**PC O-14:1_18:1**

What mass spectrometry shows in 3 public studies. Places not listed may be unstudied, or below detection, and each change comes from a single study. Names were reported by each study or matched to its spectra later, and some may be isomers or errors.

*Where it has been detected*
- MIA PaCa-2 cells (Homo sapiens); 1 study
- blood (Homo sapiens); 1 study
- dorsolateral prefrontal cortex (Homo sapiens); 1 study